**Proteins in pooled type I fibers from untrained women's skeletal muscle [1-202 of 2835]**

Single fibers were dissected from skeletal muscle biopsies of healthy untrained women, typed by myosin heavy chain isoform, and the slow-twitch type I fibers were pooled. Type I fibers are oxidative and use slow isoforms of the contractile proteins. The biopsies were taken before an 8-week resistance training programme.

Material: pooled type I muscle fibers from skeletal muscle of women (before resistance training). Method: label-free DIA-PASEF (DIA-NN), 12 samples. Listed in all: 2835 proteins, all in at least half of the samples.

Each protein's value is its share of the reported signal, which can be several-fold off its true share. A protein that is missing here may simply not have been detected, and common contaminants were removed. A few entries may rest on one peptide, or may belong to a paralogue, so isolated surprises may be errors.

{"gene_name": "MYH7", "share (%)": 5.2, "found_in": "12/12"}
{"gene_name": "MYL3", "share (%)": 2.5, "found_in": "12/12"}
{"gene_name": "TPM3", "share (%)": 2.4, "found_in": "12/12"}
{"gene_name": "MB", "share (%)": 2.4, "found_in": "12/12"}
{"gene_name": "MYL2", "share (%)": 1.8, "found_in": "12/12"}
{"gene_name": "HBA1", "share (%)": 1.7, "found_in": "12/12"}
{"gene_name": "ACTA1", "share (%)": 1.7, "found_in": "12/12"}
{"gene_name": "CA3", "share (%)": 1.5, "found_in": "12/12"}
{"gene_name": "TPM1", "share (%)": 1.4, "found_in": "12/12"}
{"gene_name": "CKM", "share (%)": 1.4, "found_in": "12/12"}
{"gene_name": "ACTN2", "share (%)": 1.4, "found_in": "12/12"}
{"gene_name": "TNNC1", "share (%)": 1.1, "found_in": "12/12"}
{"gene_name": "HBB", "share (%)": 1.1, "found_in": "12/12"}
{"gene_name": "ATP5F1B", "share (%)": 1, "found_in": "12/12"}
{"gene_name": "SLC25A4", "share (%)": 1, "found_in": "12/12"}
{"gene_name": "FABP3", "share (%)": 0.98, "found_in": "12/12"}
{"gene_name": "TNNI1", "share (%)": 0.93, "found_in": "12/12"}
{"gene_name": "MDH2", "share (%)": 0.91, "found_in": "12/12"}
{"gene_name": "ALB", "share (%)": 0.9, "found_in": "12/12"}
{"gene_name": "TNNT1", "share (%)": 0.86, "found_in": "12/12"}
{"gene_name": "MYL1", "share (%)": 0.83, "found_in": "12/12"}
{"gene_name": "PYGM", "share (%)": 0.81, "found_in": "12/12"}
{"gene_name": "GAPDH", "share (%)": 0.78, "found_in": "12/12"}
{"gene_name": "CKMT2", "share (%)": 0.78, "found_in": "12/12"}
{"gene_name": "ALDOA", "share (%)": 0.78, "found_in": "12/12"}
{"gene_name": "MDH1", "share (%)": 0.75, "found_in": "12/12"}
{"gene_name": "MYBPC1", "share (%)": 0.73, "found_in": "12/12"}
{"gene_name": "ACTA2", "share (%)": 0.64, "found_in": "12/12"}
{"gene_name": "CRYAB", "share (%)": 0.57, "found_in": "12/12"}
{"gene_name": "FHL1", "share (%)": 0.55, "found_in": "12/12"}
{"gene_name": "PGM1", "share (%)": 0.55, "found_in": "12/12"}
{"gene_name": "DES", "share (%)": 0.54, "found_in": "12/12"}
{"gene_name": "MYOM1", "share (%)": 0.52, "found_in": "12/12"}
{"gene_name": "HSPB1", "share (%)": 0.48, "found_in": "12/12"}
{"gene_name": "GOT1", "share (%)": 0.46, "found_in": "12/12"}
{"gene_name": "PGK1", "share (%)": 0.45, "found_in": "12/12"}
{"gene_name": "COX5B", "share (%)": 0.43, "found_in": "12/12"}
{"gene_name": "ATP5F1A", "share (%)": 0.43, "found_in": "12/12"}
{"gene_name": "LDHA", "share (%)": 0.43, "found_in": "12/12"}
{"gene_name": "KLHL41", "share (%)": 0.42, "found_in": "12/12"}
{"gene_name": "IDH2", "share (%)": 0.42, "found_in": "12/12"}
{"gene_name": "ATP2A2", "share (%)": 0.4, "found_in": "12/12"}
{"gene_name": "MYOM2", "share (%)": 0.4, "found_in": "12/12"}
{"gene_name": "TPM2", "share (%)": 0.4, "found_in": "12/12"}
{"gene_name": "COX6B1", "share (%)": 0.4, "found_in": "12/12"}
{"gene_name": "PKM", "share (%)": 0.38, "found_in": "12/12"}
{"gene_name": "ENO2", "share (%)": 0.38, "found_in": "12/12"}
{"gene_name": "LGALS1", "share (%)": 0.37, "found_in": "12/12"}
{"gene_name": "PGAM2", "share (%)": 0.37, "found_in": "12/12"}
{"gene_name": "NIPSNAP2", "share (%)": 0.37, "found_in": "12/12"}
{"gene_name": "HSPA8", "share (%)": 0.35, "found_in": "12/12"}
{"gene_name": "CASQ2", "share (%)": 0.34, "found_in": "12/12"}
{"gene_name": "HSPB6", "share (%)": 0.32, "found_in": "12/12"}
{"gene_name": "FLNC", "share (%)": 0.32, "found_in": "12/12"}
{"gene_name": "TPI1", "share (%)": 0.32, "found_in": "12/12"}
{"gene_name": "AKR1B1", "share (%)": 0.31, "found_in": "12/12"}
{"gene_name": "ATP5MF", "share (%)": 0.31, "found_in": "12/12"}
{"gene_name": "COX4I1", "share (%)": 0.3, "found_in": "12/12"}
{"gene_name": "PRDX6", "share (%)": 0.3, "found_in": "12/12"}
{"gene_name": "OGDH", "share (%)": 0.3, "found_in": "12/12"}
{"gene_name": "TRIM72", "share (%)": 0.29, "found_in": "12/12"}
{"gene_name": "ACADM", "share (%)": 0.28, "found_in": "12/12"}
{"gene_name": "PDLIM5", "share (%)": 0.27, "found_in": "12/12"}
{"gene_name": "LDHB", "share (%)": 0.27, "found_in": "12/12"}
{"gene_name": "CS", "share (%)": 0.27, "found_in": "12/12"}
{"gene_name": "HSPA1A", "share (%)": 0.26, "found_in": "12/12"}
{"gene_name": "ANXA6", "share (%)": 0.26, "found_in": "12/12"}
{"gene_name": "ENO3", "share (%)": 0.26, "found_in": "12/12"}
{"gene_name": "ATP5PB", "share (%)": 0.25, "found_in": "12/12"}
{"gene_name": "NEB", "share (%)": 0.25, "found_in": "12/12"}
{"gene_name": "NDUFA8", "share (%)": 0.25, "found_in": "12/12"}
{"gene_name": "PDLIM3", "share (%)": 0.24, "found_in": "12/12"}
{"gene_name": "NDUFA13", "share (%)": 0.24, "found_in": "12/12"}
{"gene_name": "ACO2", "share (%)": 0.23, "found_in": "12/12"}
{"gene_name": "VDAC1", "share (%)": 0.23, "found_in": "12/12"}
{"gene_name": "MYOT", "share (%)": 0.23, "found_in": "12/12"}
{"gene_name": "PRDX3", "share (%)": 0.23, "found_in": "12/12"}
{"gene_name": "GATAD2B", "share (%)": 0.23, "found_in": "12/12"}
{"gene_name": "SRL", "share (%)": 0.22, "found_in": "12/12"}
{"gene_name": "MYH6", "share (%)": 0.22, "found_in": "12/12"}
{"gene_name": "MYH3", "share (%)": 0.22, "found_in": "12/12"}
{"gene_name": "GOT2", "share (%)": 0.21, "found_in": "12/12"}
{"gene_name": "ANKRD2", "share (%)": 0.21, "found_in": "12/12"}
{"gene_name": "CA2", "share (%)": 0.21, "found_in": "12/12"}
{"gene_name": "EEF1A2", "share (%)": 0.2, "found_in": "12/12"}
{"gene_name": "NDUFS1", "share (%)": 0.2, "found_in": "12/12"}
{"gene_name": "UQCRC1", "share (%)": 0.2, "found_in": "12/12"}
{"gene_name": "NDUFAB1", "share (%)": 0.2, "found_in": "12/12"}
{"gene_name": "DBI", "share (%)": 0.2, "found_in": "12/12"}
{"gene_name": "AK1", "share (%)": 0.19, "found_in": "12/12"}
{"gene_name": "PEBP1", "share (%)": 0.19, "found_in": "12/12"}
{"gene_name": "YWHAE", "share (%)": 0.19, "found_in": "12/12"}
{"gene_name": "PDHA1", "share (%)": 0.19, "found_in": "12/12"}
{"gene_name": "PDHB", "share (%)": 0.19, "found_in": "12/12"}
{"gene_name": "ATP5PF", "share (%)": 0.19, "found_in": "12/12"}
{"gene_name": "CASQ1", "share (%)": 0.19, "found_in": "12/12"}
{"gene_name": "MT-CO2", "share (%)": 0.19, "found_in": "12/12"}
{"gene_name": "HADHB", "share (%)": 0.19, "found_in": "12/12"}
{"gene_name": "HSPD1", "share (%)": 0.19, "found_in": "12/12"}
{"gene_name": "NDUFS8", "share (%)": 0.19, "found_in": "12/12"}
{"gene_name": "AGL", "share (%)": 0.18, "found_in": "12/12"}
{"gene_name": "VDAC3", "share (%)": 0.18, "found_in": "12/12"}
{"gene_name": "LDB3", "share (%)": 0.18, "found_in": "12/12"}
{"gene_name": "SLC25A3", "share (%)": 0.18, "found_in": "12/12"}
{"gene_name": "GPI", "share (%)": 0.18, "found_in": "12/12"}
{"gene_name": "CMBL", "share (%)": 0.18, "found_in": "12/12"}
{"gene_name": "UQCRC2", "share (%)": 0.18, "found_in": "12/12"}
{"gene_name": "AMPD1", "share (%)": 0.18, "found_in": "12/12"}
{"gene_name": "PRDX2", "share (%)": 0.17, "found_in": "12/12"}
{"gene_name": "KSR2", "share (%)": 0.17, "found_in": "10/12"}
{"gene_name": "ATP5F1C", "share (%)": 0.17, "found_in": "12/12"}
{"gene_name": "SOD2", "share (%)": 0.17, "found_in": "12/12"}
{"gene_name": "HADHA", "share (%)": 0.17, "found_in": "12/12"}
{"gene_name": "ATP5PD", "share (%)": 0.17, "found_in": "12/12"}
{"gene_name": "PYGB", "share (%)": 0.16, "found_in": "12/12"}
{"gene_name": "PADI2", "share (%)": 0.16, "found_in": "12/12"}
{"gene_name": "IGHG1", "share (%)": 0.16, "found_in": "12/12"}
{"gene_name": "UQCRB", "share (%)": 0.16, "found_in": "12/12"}
{"gene_name": "IGKC", "share (%)": 0.16, "found_in": "12/12"}
{"gene_name": "ACADVL", "share (%)": 0.16, "found_in": "12/12"}
{"gene_name": "SUCLA2", "share (%)": 0.16, "found_in": "12/12"}
{"gene_name": "CRAT", "share (%)": 0.16, "found_in": "12/12"}
{"gene_name": "ENO1", "share (%)": 0.16, "found_in": "12/12"}
{"gene_name": "TUBB4B", "share (%)": 0.15, "found_in": "12/12"}
{"gene_name": "PFKM", "share (%)": 0.15, "found_in": "12/12"}
{"gene_name": "CD9", "share (%)": 0.15, "found_in": "12/12"}
{"gene_name": "COX7A1", "share (%)": 0.15, "found_in": "12/12"}
{"gene_name": "H4C1", "share (%)": 0.15, "found_in": "12/12"}
{"gene_name": "TTN", "share (%)": 0.15, "found_in": "12/12"}
{"gene_name": "CFL2", "share (%)": 0.14, "found_in": "12/12"}
{"gene_name": "PRDX5", "share (%)": 0.14, "found_in": "12/12"}
{"gene_name": "GSTO1", "share (%)": 0.14, "found_in": "12/12"}
{"gene_name": "DLAT", "share (%)": 0.14, "found_in": "12/12"}
{"gene_name": "UQCRFS1", "share (%)": 0.14, "found_in": "12/12"}
{"gene_name": "GLO1", "share (%)": 0.14, "found_in": "12/12"}
{"gene_name": "CKB", "share (%)": 0.14, "found_in": "12/12"}
{"gene_name": "SOD1", "share (%)": 0.14, "found_in": "12/12"}
{"gene_name": "ACTB", "share (%)": 0.14, "found_in": "12/12"}
{"gene_name": "VDAC2", "share (%)": 0.14, "found_in": "12/12"}
{"gene_name": "SDHB", "share (%)": 0.13, "found_in": "12/12"}
{"gene_name": "PPIA", "share (%)": 0.13, "found_in": "12/12"}
{"gene_name": "ETFA", "share (%)": 0.13, "found_in": "12/12"}
{"gene_name": "UQCRH", "share (%)": 0.13, "found_in": "12/12"}
{"gene_name": "PRUNE1", "share (%)": 0.13, "found_in": "12/12"}
{"gene_name": "UGDH", "share (%)": 0.13, "found_in": "12/12"}
{"gene_name": "ALDH3A2", "share (%)": 0.13, "found_in": "12/12"}
{"gene_name": "THOC2", "share (%)": 0.13, "found_in": "12/12"}
{"gene_name": "CYC1", "share (%)": 0.13, "found_in": "12/12"}
{"gene_name": "ACAT1", "share (%)": 0.12, "found_in": "12/12"}
{"gene_name": "UQCR10", "share (%)": 0.12, "found_in": "12/12"}
{"gene_name": "COQ9", "share (%)": 0.12, "found_in": "12/12"}
{"gene_name": "SUCLG1", "share (%)": 0.12, "found_in": "12/12"}
{"gene_name": "DLST", "share (%)": 0.12, "found_in": "12/12"}
{"gene_name": "TF", "share (%)": 0.12, "found_in": "12/12"}
{"gene_name": "COX5A", "share (%)": 0.12, "found_in": "12/12"}
{"gene_name": "ACSL1", "share (%)": 0.12, "found_in": "12/12"}
{"gene_name": "GSTM2", "share (%)": 0.12, "found_in": "12/12"}
{"gene_name": "NDUFA9", "share (%)": 0.12, "found_in": "12/12"}
{"gene_name": "ATP2A1", "share (%)": 0.12, "found_in": "12/12"}
{"gene_name": "TCAP", "share (%)": 0.12, "found_in": "12/12"}
{"gene_name": "CAPZA2", "share (%)": 0.12, "found_in": "12/12"}
{"gene_name": "MYOZ1", "share (%)": 0.11, "found_in": "12/12"}
{"gene_name": "MIF", "share (%)": 0.11, "found_in": "12/12"}
{"gene_name": "CSRP3", "share (%)": 0.11, "found_in": "12/12"}
{"gene_name": "NDUFS3", "share (%)": 0.11, "found_in": "12/12"}
{"gene_name": "DECR1", "share (%)": 0.11, "found_in": "12/12"}
{"gene_name": "S100A1", "share (%)": 0.11, "found_in": "12/12"}
{"gene_name": "SH3BGR", "share (%)": 0.11, "found_in": "12/12"}
{"gene_name": "RPS27A", "share (%)": 0.11, "found_in": "12/12"}
{"gene_name": "PRDX1", "share (%)": 0.11, "found_in": "12/12"}
{"gene_name": "MYH13", "share (%)": 0.1, "found_in": "12/12"}
{"gene_name": "CA1", "share (%)": 0.1, "found_in": "12/12"}
{"gene_name": "COQ8A", "share (%)": 0.1, "found_in": "12/12"}
{"gene_name": "GPD1", "share (%)": 0.1, "found_in": "12/12"}
{"gene_name": "HSP90AB1", "share (%)": 0.1, "found_in": "12/12"}
{"gene_name": "NDUFA10", "share (%)": 0.1, "found_in": "12/12"}
{"gene_name": "NT5C3A", "share (%)": 0.1, "found_in": "12/12"}
{"gene_name": "GSTP1", "share (%)": 0.1, "found_in": "12/12"}
{"gene_name": "MT-ATP8", "share (%)": 0.099, "found_in": "12/12"}
{"gene_name": "DLD", "share (%)": 0.099, "found_in": "12/12"}
{"gene_name": "C1QBP", "share (%)": 0.099, "found_in": "12/12"}
{"gene_name": "TUBA4A", "share (%)": 0.099, "found_in": "12/12"}
{"gene_name": "NDUFB4", "share (%)": 0.098, "found_in": "12/12"}
{"gene_name": "MACROD1", "share (%)": 0.098, "found_in": "12/12"}
{"gene_name": "HSPB7", "share (%)": 0.098, "found_in": "12/12"}
{"gene_name": "MYOM3", "share (%)": 0.098, "found_in": "12/12"}
{"gene_name": "VIM", "share (%)": 0.097, "found_in": "12/12"}
{"gene_name": "FBP2", "share (%)": 0.096, "found_in": "12/12"}
{"gene_name": "NDUFB10", "share (%)": 0.096, "found_in": "12/12"}
{"gene_name": "SMPX", "share (%)": 0.096, "found_in": "12/12"}
{"gene_name": "HBD", "share (%)": 0.095, "found_in": "12/12"}
{"gene_name": "ACOT2", "share (%)": 0.094, "found_in": "12/12"}
{"gene_name": "UGP2", "share (%)": 0.094, "found_in": "12/12"}
{"gene_name": "TMOD4", "share (%)": 0.093, "found_in": "12/12"}
{"gene_name": "SEL1L3", "share (%)": 0.092, "found_in": "12/12"}
{"gene_name": "MYL6B", "share (%)": 0.092, "found_in": "12/12"}
{"gene_name": "HSPB2", "share (%)": 0.091, "found_in": "12/12"}
{"gene_name": "TNNT3", "share (%)": 0.091, "found_in": "12/12"}
{"gene_name": "SYNM", "share (%)": 0.09, "found_in": "12/12"}
{"gene_name": "RPS6KA6", "share (%)": 0.09, "found_in": "9/12"}
{"gene_name": "MYL11", "share (%)": 0.089, "found_in": "12/12"}
{"gene_name": "P4HB", "share (%)": 0.088, "found_in": "12/12"}

Slow myosin (MYH7) and its light chains, slow troponins and TPM3 dominate, alongside myoglobin and the slow-fiber calcium pump ATP2A2. Hemoglobin and albumin reflect blood contained in the biopsy.